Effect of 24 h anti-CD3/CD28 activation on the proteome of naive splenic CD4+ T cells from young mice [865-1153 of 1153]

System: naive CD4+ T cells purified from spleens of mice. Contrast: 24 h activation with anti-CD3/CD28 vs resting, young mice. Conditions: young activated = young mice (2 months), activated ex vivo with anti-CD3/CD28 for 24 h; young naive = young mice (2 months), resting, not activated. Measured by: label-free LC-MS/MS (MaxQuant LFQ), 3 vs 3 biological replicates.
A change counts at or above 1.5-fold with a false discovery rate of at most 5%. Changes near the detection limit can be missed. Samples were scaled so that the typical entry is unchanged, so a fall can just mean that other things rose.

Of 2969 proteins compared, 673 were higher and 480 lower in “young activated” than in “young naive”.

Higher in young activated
- Rpl27a | 2×, 3/3 agree
- Eef1e1 | 2×, 3/3 agree
- Pwp1 | 2×, 3/3 agree
- Acly | 2×, 3/3 agree
- Ncoa5 | 2×, 3/3 agree
- Ccdc124 | 2×, 3/3 agree
- Trmt61a | 2×, 3/3 agree
- Tomm40 | 2×, 3/3 agree
- Ccr7 | 2×, 3/3 agree
- Ecpas | 2×, 3/3 agree
- Rpl7a | 2×, 3/3 agree
- Kars1 | 2×, 3/3 agree
- Rps19 | 2×, 3/3 agree
- Atp2a2 | 2×, 3/3 agree
- Rps16 | 2×, 3/3 agree
- Eif4b | 2×, 3/3 agree
- Rtf2 | 2×, 2/2 agree
- Slirp | 2×, 3/3 agree
- Ncstn | 2×, 3/3 agree
- Txndc5 | 2×, 3/3 agree
- Psmg1 | 2×, 3/3 agree
- Cops7a | 2×, 3/3 agree
- Rpl3 | 2×, 3/3 agree
- Rps15a | 2×, 3/3 agree
- Rps2 | 1.9×, 3/3 agree
- Rpl5 | 1.9×, 3/3 agree
- Bysl | 1.9×, 3/3 agree
- Rpl13 | 1.9×, 3/3 agree
- Fubp3 | 1.9×, 3/3 agree
- Tuba1b | 1.9×, 3/3 agree
- Ngdn | 1.9×, 3/3 agree
- Dap3 | 1.9×, 3/3 agree
- Ranbp1 | 1.9×, 3/3 agree
- Rps18-ps6 | 1.9×, 3/3 agree
- Rps6 | 1.9×, 3/3 agree
- Mrpl12 | 1.9×, 3/3 agree
- Lrpprc | 1.9×, 3/3 agree
- Arl1 | 1.9×, 3/3 agree
- Eif1 | 1.9×, 3/3 agree
- Pom121 | 1.9×, 2/2 agree
- Rangap1 | 1.9×, 3/3 agree
- Elp1 | 1.9×, 2/2 agree
- Septin2 | 1.9×, 3/3 agree
- Rpl32 | 1.9×, 3/3 agree
- Cct4 | 1.9×, 3/3 agree
- Rpl26 | 1.9×, 3/3 agree
- Hnrnpa1 | 1.9×, 3/3 agree
- Rpl23a | 1.9×, 3/3 agree
- Hypk | 1.9×, 3/3 agree
- Mapre2 | 1.9×, 3/3 agree
- Rpl34 | 1.9×, 3/3 agree
- Vars1 | 1.9×, 3/3 agree
- Mrps2 | 1.9×, 3/3 agree
- Prep | 1.9×, 3/3 agree
- Rpl10 | 1.9×, 3/3 agree
- Tomm22 | 1.9×, 3/3 agree
- Nfkb1 | 1.9×, 3/3 agree
- Rpl37a | 1.9×, 3/3 agree
- Tcp1 | 1.9×, 3/3 agree
- Nme2 | 1.9×, 3/3 agree
- Fxr1 | 1.9×, 3/3 agree
- Hspa8 | 1.9×, 3/3 agree
- Gspt1 | 1.9×, 3/3 agree
- Rpl15 | 1.9×, 3/3 agree
- Nubp1 | 1.9×, 3/3 agree
- Eif3b | 1.9×, 3/3 agree
- Naa15 | 1.9×, 3/3 agree
- Rpl4 | 1.9×, 3/3 agree
- Ddx39a | 1.9×, 3/3 agree
- Cct5 | 1.9×, 3/3 agree
- Nat10 | 1.9×, 3/3 agree
- Rpl12 | 1.9×, 3/3 agree
- Rplp0 | 1.9×, 3/3 agree
- Pak1ip1 | 1.8×, 3/3 agree
- Ppa1 | 1.8×, 3/3 agree
- Eif3c | 1.8×, 3/3 agree
- Eny2 | 1.8×, 3/3 agree
- Cct6a | 1.8×, 3/3 agree
- Polr2h | 1.8×, 3/3 agree
- Dhx36 | 1.8×, 3/3 agree
- Nubp2 | 1.8×, 3/3 agree
- Elp2 | 1.8×, 3/3 agree
- Rpl29 | 1.8×, 3/3 agree
- Psmc3 | 1.8×, 3/3 agree
- Eif3k | 1.8×, 3/3 agree
- Eprs1 | 1.8×, 3/3 agree
- Timm50 | 1.8×, 3/3 agree
- Rps8 | 1.8×, 3/3 agree
- Elac2 | 1.8×, 2/2 agree
- Eif4g2 | 1.8×, 3/3 agree
- Gtpbp4 | 1.8×, 3/3 agree
- Rpl14 | 1.8×, 3/3 agree
- Rpl21 | 1.8×, 3/3 agree
- Fkbp8 | 1.8×, 2/2 agree
- Rpl24 | 1.8×, 3/3 agree
- Chd1l | 1.8×, 3/3 agree
- Rpl18a | 1.8×, 3/3 agree
- Rpl8 | 1.8×, 3/3 agree
- Rpl23 | 1.8×, 3/3 agree
- Chchd2 | 1.8×, 3/3 agree
- Eef1a1 | 1.8×, 3/3 agree
- Prrc2a | 1.8×, 3/3 agree
- Cct8 | 1.8×, 3/3 agree
- Rpl31 | 1.8×, 3/3 agree
- Prmt1 | 1.8×, 3/3 agree
- Psmd14 | 1.8×, 3/3 agree
- Cacybp | 1.8×, 3/3 agree
- Eif3a | 1.8×, 3/3 agree
- Rpl28 | 1.8×, 3/3 agree
- Fkbp4 | 1.8×, 3/3 agree
- Eif3l | 1.8×, 3/3 agree
- Drg2 | 1.8×, 3/3 agree
- Uchl5 | 1.8×, 3/3 agree
- Rpl7 | 1.8×, 3/3 agree
- Cul1 | 1.8×, 3/3 agree
- Tubb4b | 1.8×, 3/3 agree
- Npm3 | 1.8×, 3/3 agree
- Pdap1 | 1.8×, 3/3 agree
- Txn2 | 1.8×, 3/3 agree
- P4hb | 1.7×, 3/3 agree
- Rps27 | 1.7×, 3/3 agree
- Trmt6 | 1.7×, 3/3 agree
- Stoml2 | 1.7×, 3/3 agree
- Rpl10a | 1.7×, 3/3 agree
- Eif4e | 1.7×, 3/3 agree
- Dnajc7 | 1.7×, 3/3 agree
- Ppat | 1.7×, 3/3 agree
- Bzw1 | 1.7×, 3/3 agree
- Thoc5 | 1.7×, 3/3 agree
- Nme1 | 1.7×, 3/3 agree
- Glrx3 | 1.7×, 3/3 agree
- Upf1 | 1.7×, 3/3 agree
- Tsr1 | 1.7×, 3/3 agree
- Psmd2 | 1.7×, 3/3 agree
- Cct7 | 1.7×, 3/3 agree
- Rpl13a | 1.7×, 3/3 agree
- Rbm38 | 1.7×, 3/3 agree
- Hyou1 | 1.7×, 3/3 agree
- Prrc2c | 1.7×, 3/3 agree
- Ly9 | 1.7×, 3/3 agree
- Hsd17b12 | 1.7×, 3/3 agree
- Atad3a | 1.7×, 3/3 agree
- Psmc6 | 1.7×, 3/3 agree
- Dnaja3 | 1.7×, 3/3 agree
- Eif2s1 | 1.7×, 3/3 agree
- Nsun2 | 1.7×, 3/3 agree
- Txnl1 | 1.7×, 3/3 agree
- Csnk2a1 | 1.7×, 3/3 agree
- Erp29 | 1.7×, 3/3 agree
- Lmf2 | 1.7×, 3/3 agree
- Rbbp7 | 1.7×, 3/3 agree
- Wdr4 | 1.7×, 3/3 agree
- Ptrh2 | 1.7×, 3/3 agree
- Pitrm1 | 1.7×, 3/3 agree
- Cct3 | 1.7×, 3/3 agree
- Eif3d | 1.7×, 3/3 agree
- Hspa4 | 1.7×, 3/3 agree
- Nup50 | 1.7×, 3/3 agree
- Atp1b3 | 1.7×, 3/3 agree
- Emg1 | 1.7×, 3/3 agree
- Rpl36 | 1.6×, 3/3 agree
- Tpd52l2 | 1.6×, 3/3 agree
- Galk1 | 1.6×, 3/3 agree
- Ebna1bp2 | 1.6×, 3/3 agree
- Nrdc | 1.6×, 3/3 agree
- Ufm1 | 1.6×, 3/3 agree
- Rpl22 | 1.6×, 3/3 agree
- Fmr1 | 1.6×, 3/3 agree
- Pih1d1 | 1.6×, 3/3 agree
- Hsp90aa1 | 1.6×, 3/3 agree
- Srprb | 1.6×, 3/3 agree
- Mrps23 | 1.6×, 3/3 agree
- Nfu1 | 1.6×, 3/3 agree
- Dnajc2 | 1.6×, 3/3 agree
- Ogt | 1.6×, 3/3 agree
- Wdr12 | 1.6×, 3/3 agree
- Pdcd5 | 1.6×, 3/3 agree
- Ruvbl1 | 1.6×, 3/3 agree
- Pfdn2 | 1.6×, 3/3 agree
- Tmem214 | 1.6×, 3/3 agree
- Rps5 | 1.6×, 3/3 agree
- Sqstm1 | 1.6×, 3/3 agree
- Atxn2l | 1.6×, 3/3 agree
- Atl3 | 1.6×, 3/3 agree
- Sms | 1.6×, 3/3 agree
- Kras | 1.6×, 3/3 agree
- Msh6 | 1.6×, 3/3 agree
- Arfgap2 | 1.6×, 3/3 agree
- Syncrip | 1.6×, 3/3 agree
- Psmc2 | 1.6×, 3/3 agree
- Abcf1 | 1.6×, 3/3 agree
- Abce1 | 1.6×, 3/3 agree
- Crnkl1 | 1.6×, 3/3 agree
- Suz12 | 1.6×, 3/3 agree
- Eif3j1 | 1.6×, 3/3 agree
- Aldh18a1 | 1.6×, 3/3 agree
- Rpl36a-ps1 | 1.6×, 3/3 agree
- Elob | 1.6×, 3/3 agree
- Mthfd1l | 1.6×, 3/3 agree
- Eif4h | 1.6×, 3/3 agree
- Rack1 | 1.6×, 3/3 agree
- Ckap5 | 1.6×, 3/3 agree
- Nucb1 | 1.6×, 3/3 agree
- Pgam1 | 1.6×, 3/3 agree
- Psmd1 | 1.6×, 3/3 agree
- Dnaja1 | 1.6×, 3/3 agree
- Afg2a | 1.5×, 3/3 agree
- Phb1 | 1.5×, 3/3 agree
- Rars1 | 1.5×, 3/3 agree
- Nasp | 1.5×, 3/3 agree
- Psmc4 | 1.5×, 3/3 agree
- Pdcl3 | 1.5×, 3/3 agree
- Atp1a1 | 1.5×, 3/3 agree
- Ahsa1 | 1.5×, 3/3 agree
- Bzw2 | 1.5×, 3/3 agree
- Ddx5 | 1.5×, 3/3 agree
- Nup43 | 1.5×, 3/3 agree
- Aprt | 1.5×, 3/3 agree
- Gnpnat1 | 1.5×, 3/3 agree
- Txnrd1 | 1.5×, 3/3 agree
- Mogs | 1.5×, 3/3 agree

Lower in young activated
- Was | 1.6×, 3/3 agree
- Nme3 | 1.6×, 3/3 agree
- Nfatc2 | 1.6×, 3/3 agree
- Wasf2 | 1.6×, 3/3 agree
- Nucks1 | 1.6×, 3/3 agree
- Ddx17 | 1.6×, 3/3 agree
- Pfn1 | 1.6×, 3/3 agree
- Akr7a2 | 1.6×, 3/3 agree
- Rab5b | 1.6×, 3/3 agree
- Suclg2 | 1.6×, 3/3 agree
- Esyt2 | 1.6×, 3/3 agree
- Gimap1 | 1.6×, 3/3 agree
- Capza1 | 1.6×, 3/3 agree
- Dcps | 1.6×, 3/3 agree
- Spcs2 | 1.6×, 3/3 agree
- Aldh3a2 | 1.6×, 3/3 agree
- Tmod3 | 1.6×, 3/3 agree
- Ywhaz | 1.6×, 3/3 agree
- Cfl1 | 1.6×, 3/3 agree
- Cyfip2 | 1.6×, 3/3 agree
- Tnfaip8l2 | 1.6×, 3/3 agree
- Cyrib | 1.6×, 3/3 agree
- Scp2 | 1.6×, 3/3 agree
- Uggt1 | 1.6×, 3/3 agree
- Apex1 | 1.6×, 3/3 agree
- Uqcr10 | 1.6×, 3/3 agree
- Arid1a | 1.6×, 3/3 agree
- Dek | 1.6×, 3/3 agree
- Pitpna | 1.6×, 3/3 agree
- Ptbp3 | 1.6×, 3/3 agree
- Lypla2 | 1.6×, 3/3 agree
- Rassf5 | 1.6×, 3/3 agree
- Pym1 | 1.6×, 3/3 agree
- Pcmt1 | 1.6×, 3/3 agree
- Fis1 | 1.6×, 3/3 agree
- Prkar1a | 1.6×, 3/3 agree
- Hcfc1 | 1.6×, 3/3 agree
- Rsu1 | 1.6×, 3/3 agree
- Hadha | 1.6×, 3/3 agree
- Dock11 | 1.6×, 3/3 agree
- Ctcf | 1.6×, 3/3 agree
- Ehd3 | 1.6×, 3/3 agree
- Bcat2 | 1.6×, 3/3 agree
- Sod2 | 1.5×, 3/3 agree
- Sp110 | 1.5×, 3/3 agree
- Nipsnap1 | 1.5×, 3/3 agree
- Vrk1 | 1.5×, 3/3 agree
- Brd2 | 1.5×, 3/3 agree
- Hsd17b8 | 1.5×, 3/3 agree
- Cdc42 | 1.5×, 3/3 agree
- Zyx | 1.5×, 3/3 agree
- Gsr | 1.5×, 3/3 agree
- Isoc2a | 1.5×, 3/3 agree
- Actr3 | 1.5×, 3/3 agree
- Capzb | 1.5×, 3/3 agree
- Brd4 | 1.5×, 3/3 agree
- Mbd2 | 1.5×, 3/3 agree
- Psme3ip1 | 1.5×, 3/3 agree
- Glud1 | 1.5×, 3/3 agree
- Hk1 | 1.5×, 3/3 agree
- Ufl1 | 1.5×, 3/3 agree
- Dnpep | 1.5×, 3/3 agree
- Lsm3 | 1.5×, 3/3 agree
- Prdx6 | 1.5×, 3/3 agree
- Arf5 | 1.5×, 3/3 agree
- Psap | 1.5×, 3/3 agree
- Stk24 | 1.5×, 3/3 agree
- Wipf1 | 1.5×, 3/3 agree